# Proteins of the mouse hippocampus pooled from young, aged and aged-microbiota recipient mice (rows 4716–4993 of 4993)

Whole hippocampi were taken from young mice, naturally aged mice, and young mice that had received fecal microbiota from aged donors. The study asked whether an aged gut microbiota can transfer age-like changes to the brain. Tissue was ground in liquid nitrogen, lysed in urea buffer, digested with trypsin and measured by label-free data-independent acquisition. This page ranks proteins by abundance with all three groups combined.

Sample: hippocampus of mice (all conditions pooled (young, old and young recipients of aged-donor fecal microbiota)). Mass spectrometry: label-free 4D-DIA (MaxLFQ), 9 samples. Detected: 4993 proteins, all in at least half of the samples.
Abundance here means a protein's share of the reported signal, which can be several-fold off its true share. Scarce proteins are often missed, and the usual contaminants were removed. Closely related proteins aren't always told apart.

Protein MTSS 1 (Mtss1): 4.7 ppm; Kinesin-like protein KIF3C (Kif3c): 4.7 ppm; Fibroblast growth factor receptor 3 (Fgfr3): 4.7 ppm; Echinoderm microtubule-associated protein-like 5 (Eml5): 4.7 ppm; Integrin alpha-1 (Itga1): 4.7 ppm; Glutamate-rich protein 5 (Erich5): 4.6 ppm; Paired amphipathic helix protein Sin3b (Sin3b): 4.6 ppm; Storkhead-box protein 2 (Stox2): 4.6 ppm; CTD nuclear envelope phosphatase 1 (Ctdnep1): 4.6 ppm; Lysosomal Pro-X carboxypeptidase (Prcp): 4.6 ppm; Prostaglandin-H2 D-isomerase (Ptgds): 4.6 ppm; Ribosome quality control complex subunit TCF25 (Tcf25): 4.6 ppm; Actin filament-associated protein 1 (Afap1): 4.6 ppm; Double C2-like domain-containing protein alpha (Doc2a): 4.5 ppm; Endonuclease/exonuclease/phosphatase family domain-containing protein 1 (Eepd1): 4.5 ppm; Dystrophin-related protein 2 (Drp2): 4.5 ppm; Guanine nucleotide-binding protein-like 3-like protein (Gnl3l): 4.5 ppm; GRB2-associated-binding protein 1 (Gab1): 4.5 ppm; Tyrosine-protein kinase ZAP-70 (Zap70): 4.5 ppm; Cadherin-6 (Cdh6): 4.5 ppm; Acetyl-coenzyme A transporter 1 (Slc33a1): 4.5 ppm; Probable phospholipid-transporting ATPase IIB (Atp9b): 4.5 ppm; Zinc finger protein 318 (Znf318): 4.5 ppm; Conserved oligomeric Golgi complex subunit 1 (Cog1): 4.5 ppm; Integrator complex subunit 12 (Ints12): 4.5 ppm; HEAT repeat-containing protein 3 (Heatr3): 4.5 ppm.
Protein KTI12 homolog (Kti12): 4.5 ppm; Unconventional myosin-IXa (Myo9a): 4.5 ppm; TNF receptor-associated factor 6 (Traf6): 4.5 ppm; Polyphosphoinositide phosphatase (Fig4): 4.5 ppm; Putative RNA-binding protein 15B (Rbm15b): 4.5 ppm; UDP-glucuronosyltransferase 1A6 (Ugt1a6): 4.4 ppm; Insulin-like growth factor-binding protein 4 (Igfbp4): 4.4 ppm; Serine/threonine-protein kinase ULK2 (Ulk2): 4.4 ppm; Zinc finger MYM-type protein 4 (Zmym4): 4.4 ppm; CTTNBP2 N-terminal-like protein (Cttnbp2nl): 4.4 ppm; Interferon regulatory factor 2-binding protein 2 (Irf2bp2): 4.4 ppm; Telomerase-binding protein EST1A (Smg6): 4.4 ppm; Swi5-dependent recombination DNA repair protein 1 homolog (Sfr1): 4.4 ppm; PHD finger protein 14 (Phf14): 4.4 ppm; Zinc finger and BTB domain-containing protein 20 (Zbtb20): 4.4 ppm; CDK5 and ABL1 enzyme substrate 2 (Cables2): 4.4 ppm; Ras-specific guanine nucleotide-releasing factor RalGPS1 (Ralgps1): 4.4 ppm; Receptor-type tyrosine-protein phosphatase F (Ptprf): 4.3 ppm; Junctional cadherin 5-associated protein (Jcad): 4.3 ppm; Regulation of nuclear pre-mRNA domain-containing protein 2 (Rprd2): 4.3 ppm; Probable ATP-dependent RNA helicase DDX20 (Ddx20): 4.3 ppm; Protein phosphatase 1L (Ppm1l): 4.3 ppm; Tyrosine-protein kinase ABL1 (Abl1): 4.3 ppm; BBSome complex member BBS4 (Bbs4): 4.3 ppm; Pre-mRNA-processing factor 40 homolog B (Prpf40b): 4.3 ppm; Alpha-taxilin (Txlna): 4.3 ppm.
Protein FAM50A (Fam50a): 4.3 ppm; mRNA-capping enzyme (Rngtt): 4.2 ppm; Fizzy-related protein homolog (Fzr1): 4.2 ppm; G patch domain-containing protein 11 (Gpatch11): 4.2 ppm; Acyl-coenzyme A diphosphatase NUDT19 (Nudt19): 4.2 ppm; CST complex subunit STN1 (Stn1): 4.2 ppm; Sodium-coupled neutral amino acid transporter 7 (Slc38a7): 4.2 ppm; NF-kappa-B-repressing factor (Nkrf): 4.2 ppm; Pleckstrin homology domain-containing family O member 2 (Plekho2): 4.2 ppm; EH domain-containing protein 2 (Ehd2): 4.2 ppm; SH3 domain-binding protein 4 (Sh3bp4): 4.2 ppm; Transcription factor E3 (Tfe3): 4.2 ppm; AN1-type zinc finger protein 1 (Zfand1): 4.2 ppm; Bromodomain-containing protein 2 (Brd2): 4.2 ppm; Methylosome protein WDR77 (Wdr77): 4.2 ppm; Translocon-associated protein subunit delta (Ssr4): 4.2 ppm; Terminal uridylyltransferase 7 (Tut7): 4.2 ppm; General transcription factor 3C polypeptide 5 (Gtf3c5): 4.1 ppm; Plexin domain-containing protein 2 (Plxdc2): 4.1 ppm; Microtubule cross-linking factor 2 (Mtcl2): 4.1 ppm; 2-(3-amino-3-carboxypropyl)histidine synthase subunit 2 (Dph2): 4.1 ppm; SPATS2-like protein (Spats2l): 4.1 ppm; DISP complex protein LRCH3 (Lrch3): 4.1 ppm; Palmitoyltransferase ZDHHC23 (Zdhhc23): 4.1 ppm; P2R1A-PPP2R2A-interacting phosphatase regulator 1 (Pabir1): 4.1 ppm; Partitioning defective 3 homolog (Pard3): 4.1 ppm.
Interleukin-1 receptor-associated kinase 1 (Irak1): 4.1 ppm; tRNA (guanine-N(7)-)-methyltransferase non-catalytic subunit WDR4 (Wdr4): 4.1 ppm; Centrosomal protein of 97 kDa (Cep97): 4.1 ppm; Integrator complex subunit 10 (Ints10): 4.1 ppm; Wings apart-like protein homolog (Wapl): 4.1 ppm; Ataxin-3 (Atxn3): 4 ppm; Adenosine 3'-phospho 5'-phosphosulfate transporter 1 (Slc35b2): 4 ppm; OTU domain-containing protein 7B (Otud7b): 4 ppm; Transmembrane protein 101 (Tmem101): 4 ppm; Large ribosomal subunit protein mL42 (Mrpl42): 4 ppm; Ankyrin repeat domain-containing protein 49 (Ankrd49): 4 ppm; Peroxisome biogenesis factor 10 (Pex10): 4 ppm; Reticulophagy regulator 1 (Retreg1): 4 ppm; Motile sperm domain-containing protein 2 (Mospd2): 4 ppm; SUN domain-containing protein 2 (Sun2): 4 ppm; Ribosomal oxygenase 1 (Riox1): 4 ppm; Long-chain fatty acid transport protein 2 (Slc27a2): 4 ppm; SLAIN motif-containing protein 1 (Slain1): 4 ppm; pre-mRNA 3' end processing protein WDR33 (Wdr33): 4 ppm; Protein WWC2 (Wwc2): 4 ppm; Serine/threonine-protein kinase Nek1 (Nek1): 3.9 ppm; Copine-8 (Cpne8): 3.9 ppm; Protein sidekick-2 (Sdk2): 3.9 ppm; Synaptotagmin-6 (Syt6): 3.9 ppm; Cell surface hyaluronidase (Cemip2): 3.9 ppm; A-kinase anchor protein 9 (Akap9): 3.9 ppm.
PX domain-containing protein kinase-like protein (Pxk): 3.9 ppm; AN1-type zinc finger protein 5 (Zfand5): 3.9 ppm; Low-density lipoprotein receptor (Ldlr): 3.9 ppm; Alpha-2A adrenergic receptor (Adra2a): 3.9 ppm; Histone PARylation factor 1 (Hpf1): 3.9 ppm; Anaphase-promoting complex subunit 5 (Anapc5): 3.9 ppm; Coiled-coil and C2 domain-containing protein 1B (Cc2d1b): 3.8 ppm; DNA (cytosine-5)-methyltransferase 1 (Dnmt1): 3.8 ppm; Sterol regulatory element-binding protein 2 (Srebf2): 3.8 ppm; Glypican-6 (Gpc6): 3.8 ppm; DNA mismatch repair protein Msh2 (Msh2): 3.8 ppm; Ephrin type-B receptor 6 (Ephb6): 3.8 ppm; Inactive tyrosine-protein kinase PRAG1 (Prag1): 3.8 ppm; Phosphatase and actin regulator 4 (Phactr4): 3.8 ppm; Type II inositol 3,4-bisphosphate 4-phosphatase (Inpp4b): 3.8 ppm; Nicotinamide/nicotinic acid mononucleotide adenylyltransferase 3 (Nmnat3): 3.8 ppm; Ferroptosis suppressor protein 1 (Aifm2): 3.7 ppm; Ankyrin repeat- and BTB/POZ domain-containing protein 3 (Abtb3): 3.7 ppm; F-box/LRR-repeat protein 17 (Fbxl17): 3.7 ppm; DNA-binding protein SATB1 (Satb1/Satb2): 3.7 ppm; Protein fem-1 homolog A-A (Fem1aa): 3.7 ppm; Fractalkine (Cx3cl1): 3.7 ppm; BAI1-associated protein 3 (Baiap3): 3.7 ppm; Dehydrogenase/reductase SDR family member 11 (Dhrs11): 3.7 ppm; AP-4 complex subunit beta-1 (Ap4b1): 3.7 ppm; Zinc-regulated GTPase metalloprotein activator 1 (Zng1): 3.7 ppm.
Calponin-2 (Cnn2): 3.7 ppm; G patch domain-containing protein 8 (Gpatch8): 3.7 ppm; Integrator complex subunit 5 (Ints5): 3.6 ppm; Retinoic acid-induced protein 1 (Rai1): 3.6 ppm; Nectin-2 (Nectin2): 3.6 ppm; Kelch repeat and BTB domain-containing protein 4 (Kbtbd4): 3.6 ppm; E3 ubiquitin/ISG15 ligase TRIM25 (Trim25): 3.6 ppm; Calsyntenin-2 (Clstn2): 3.6 ppm; Golgi membrane protein 1 (Golm1): 3.6 ppm; Peptidyl-prolyl cis-trans isomerase-like 3 (Ppil3): 3.6 ppm; Phosphatidylserine synthase 1 (Ptdss1): 3.5 ppm; Glutamyl aminopeptidase (Enpep): 3.5 ppm; Microtubule cross-linking factor 1 (Mtcl1): 3.5 ppm; Phosphatidylinositol 4,5-bisphosphate 3-kinase catalytic subunit alpha isoform (Pik3ca): 3.5 ppm; Paxillin (Pxn): 3.5 ppm; Nonsense-mediated mRNA decay factor SMG7 (Smg7): 3.5 ppm; Rho guanine nucleotide exchange factor 1 (Arhgef1): 3.5 ppm; Histone deacetylase 3 (Hdac3): 3.5 ppm; RNA-binding protein 12B-B (Rbm12b2/Rbm12b1): 3.5 ppm; AP-4 complex accessory subunit RUSC2 (Rusc2): 3.5 ppm; F-box only protein 10 (Fbxo10): 3.5 ppm; Gem-associated protein 6 (Gemin6): 3.4 ppm; Phosphatidylcholine-sterol acyltransferase (Lcat): 3.4 ppm; Semaphorin-5A (Sema5a): 3.4 ppm; Non-structural maintenance of chromosomes element 3 homolog (Nsmce3): 3.4 ppm; Pescadillo homolog (Pes1): 3.4 ppm.
Protocadherin-16 (Dchs1): 3.4 ppm; Methionyl-tRNA formyltransferase, mitochondrial (Mtfmt): 3.4 ppm; Signal recognition particle receptor subunit alpha (Srpra): 3.3 ppm; O-phosphoseryl-tRNA(Sec) selenium transferase (Sepsecs): 3.3 ppm; Protein phosphatase 1 regulatory subunit 3G (Ppp1r3g): 3.3 ppm; TNF receptor-associated factor 2 (Traf2): 3.3 ppm; Poly(A) polymerase alpha (Papola): 3.2 ppm; Protein kinase C iota type (Prkci): 3.2 ppm; E3 ubiquitin-protein ligase pellino homolog 1 (Peli1): 3.2 ppm; Testis-specific Y-encoded-like protein 5 (Tspyl5): 3.2 ppm; Kelch domain-containing protein 4 (Klhdc4): 3.2 ppm; Peroxisomal membrane protein PEX16 (Pex16): 3.1 ppm; Surfeit locus protein 2 (Surf2): 3.1 ppm; Phosphorylase b kinase regulatory subunit alpha, liver isoform (Phka2): 3.1 ppm; Histone lysine acetyltransferase CREBBP (Crebbp): 3.1 ppm; General transcription factor IIF subunit 1 (Gtf2f1): 3.1 ppm; Interferon regulatory factor 3 (Irf3): 3.1 ppm; Transcriptional repressor NF-X1 (Nfx1): 3.1 ppm; ADP-ribosylation factor-like protein 13B (Arl13b): 3.1 ppm; Branched-chain alpha-ketoacid dehydrogenase kinase (Bckdk): 3.1 ppm; E3 ubiquitin-protein ligase NEURL1 (Neurl1): 3.1 ppm; Cytotoxic granule associated RNA binding protein TIA1 (Tia1): 3.1 ppm; Membrane progesterone receptor epsilon (Paqr9): 3 ppm; Nicotinamide/nicotinic acid mononucleotide adenylyltransferase 1 (Nmnat1): 3 ppm; Galectin-8 (Lgals8): 3 ppm; RING-type E3 ubiquitin-protein ligase PPIL2 (Ppil2): 3 ppm.
Centrosomal protein of 68 kDa (Cep68): 3 ppm; Mediator of RNA polymerase II transcription subunit 14 (Med14): 2.9 ppm; TRAF-type zinc finger domain-containing protein 1 (Trafd1): 2.9 ppm; Protein ELYS (Ahctf1): 2.9 ppm; CDK5 regulatory subunit-associated protein 3 (Cdk5rap3): 2.9 ppm; Integrator complex subunit 1 (Ints1): 2.9 ppm; Tapasin (Tapbp): 2.9 ppm; SLIT and NTRK-like protein 3 (Slitrk3): 2.9 ppm; Protein Wiz (Wiz): 2.8 ppm; Nipped-B-like protein (Nipbl): 2.8 ppm; 3-keto-steroid reductase/17-beta-hydroxysteroid dehydrogenase 7 (Hsd17b7): 2.8 ppm; V-set and transmembrane domain-containing protein 2A (Vstm2a): 2.8 ppm; CXXC-type zinc finger protein 1 (Cxxc1): 2.8 ppm; Frizzled-3 (Fzd3): 2.8 ppm; Osteoclast-stimulating factor 1 (Ostf1): 2.8 ppm; Ras-interacting protein 1 (Rasip1): 2.8 ppm; Inter-alpha-trypsin inhibitor heavy chain H2 (Itih2): 2.7 ppm; Serine/threonine-protein kinase D1 (Prkd1): 2.7 ppm; Endosome/lysosome-associated apoptosis and autophagy regulator 1 (Elapor1): 2.7 ppm; Dual specificity testis-specific protein kinase 1 (Tesk1): 2.6 ppm; DGAT1/2-independent enzyme synthesizing storage lipids (Tmem68): 2.6 ppm; Mediator of RNA polymerase II transcription subunit 9 (Med9): 2.5 ppm; Frizzled-7 (Fzd7): 2.5 ppm; V-set and transmembrane domain-containing protein 2B (Vstm2b): 2.5 ppm; Translation initiation factor eIF2B subunit beta (Eif2b2): 2.5 ppm; Ribosomal biogenesis protein LAS1L (Las1l): 2.5 ppm.
Choline dehydrogenase, mitochondrial (Chdh): 2.4 ppm; Ectonucleoside triphosphate diphosphohydrolase 4 (Entpd4): 2.4 ppm; CXADR-like membrane protein (Clmp): 2.4 ppm; Nucleus accumbens-associated protein 2 (Nacc2): 2.4 ppm; E3 ubiquitin-protein ligase SH3RF1 (Sh3rf1): 2.4 ppm; BRCA2 and CDKN1A-interacting protein (Bccip): 2.4 ppm; Negative elongation factor A (Nelfa): 2.3 ppm; G-protein coupled receptor-associated protein LMBRD2 (Lmbrd2): 2.3 ppm; Rho GTPase-activating protein 17 (Arhgap17): 2.3 ppm; Ribosome-releasing factor 2, mitochondrial (Gfm2): 2.3 ppm; ATP-binding cassette sub-family G member 1 (Abcg1): 2.3 ppm; Integrator complex subunit 14 (Ints14): 2.3 ppm; Ectoderm-neural cortex protein 1 (Enc1): 2.3 ppm; Integrator complex subunit 4 (Ints4): 2.2 ppm; ATPase family gene 2 protein homolog A (Afg2a): 2.2 ppm; PWWP domain-containing DNA repair factor 3A (Pwwp3a): 2.1 ppm; Contactin-5 (Cntn5): 2.1 ppm; Potassium voltage-gated channel subfamily B member 1 (Kcnb1): 2.1 ppm; Netrin receptor UNC5B (Unc5b): 2.1 ppm; PH-interacting protein (Phip): 2.1 ppm; Phosphatidylinositol polyphosphate 5-phosphatase type IV (Inpp5e): 2.1 ppm; General transcription and DNA repair factor IIH helicase subunit XPD (Ercc2): 2.1 ppm; eIF-2-alpha kinase GCN2 (Eif2ak4): 2.1 ppm; Serine/threonine-protein kinase tousled-like 1 (Tlk1): 2.1 ppm; 5-taurinomethyluridine-[tRNA] synthase subunit GTPB3, mitochondrial (Gtpbp3): 2 ppm; Integrator complex subunit 6 (Ints6): 2 ppm.
Cohesin subunit SA-1 (Stag1): 1.9 ppm; Protein HEXIM1 (Hexim1): 1.8 ppm; Coiled-coil domain-containing protein 9 (Ccdc9): 1.8 ppm; Cerebellar degeneration-related protein 2-like (Cdr2l): 1.8 ppm; TBC1 domain family member 9 (Tbc1d9): 1.8 ppm; Ubiquitin carboxyl-terminal hydrolase 34 (Usp34): 1.8 ppm; SWI/SNF complex subunit SMARCC1 (Smarcc1): 1.8 ppm; Nestin (Nes): 1.7 ppm; Inter-alpha-trypsin inhibitor heavy chain H1 (Itih1): 1.7 ppm; Transcription initiation factor TFIID subunit 6 (Taf6): 1.7 ppm; MAP kinase-activated protein kinase 2 (Mapkapk2): 1.6 ppm; Centrosomal protein of 131 kDa (Cep131): 1.6 ppm; Ral GTPase-activating protein subunit alpha-2 (Ralgapa2): 1.6 ppm; Sphingosine-1-phosphate transporter SPNS2 (Spns2): 1.6 ppm; Cyclin-dependent kinase 13 (Cdk13): 1.6 ppm; Serine/threonine-protein kinase 11-interacting protein (Stk11ip): 1.6 ppm; GH3 domain-containing protein (Ghdc): 1.5 ppm; RNA cytidine acetyltransferase (Nat10): 1.5 ppm; Transformer-2 protein homolog beta (Tra2b): 1.5 ppm; Band 4.1-like protein 4B (Epb41l4b): 1.5 ppm; Atrial natriuretic peptide receptor 2 (Npr2): 1.5 ppm; E3 SUMO-protein ligase PIAS2 (Pias2): 1.5 ppm; Transcriptional repressor p66 alpha (Gatad2a): 1.5 ppm; TBC1 domain family member 4 (Tbc1d4): 1.5 ppm; Signal peptide, CUB and EGF-like domain-containing protein 1 (Scube1): 1.4 ppm; Programmed cell death protein 2 (Pdcd2): 1.4 ppm.
Poly [ADP-ribose] polymerase tankyrase-1 (Tnks): 1.4 ppm; Lactosylceramide alpha-2,3-sialyltransferase (St3gal5): 1.4 ppm; Lysine-specific demethylase PHF2 (Phf2): 1.3 ppm; Probable helicase with zinc finger domain (Helz): 1.2 ppm; Pecanex-like protein 1 (Pcnx1): 1.2 ppm; DDB1- and CUL4-associated factor 1 (Dcaf1): 1.1 ppm; Tetratricopeptide repeat protein 21B (Ttc21b): 1.1 ppm; Protocadherin-20 (Pcdh20): 1 ppm; E3 ubiquitin-protein ligase NRDP1 (Rnf41): 0.91 ppm; Serine/threonine-protein kinase WNK3 (Wnk3): 0.83 ppm; Up-regulator of cell proliferation (Urgcp): 0.81 ppm; Protein HIRA (Hira): 0.72 ppm; DENN domain-containing protein 1B (Dennd1b): 0.62 ppm; Mediator of RNA polymerase II transcription subunit 27 (Med27): 0.61 ppm; Aminoacyl tRNA synthase complex-interacting multifunctional protein 2 (Aimp2): 0.58 ppm; Retinoblastoma-like protein 2 (Rbl2): 0.57 ppm; Chondroadherin-like protein (Chadl): 0.52 ppm; Pantothenate kinase 2, mitochondrial (Pank2): 0.47 ppm.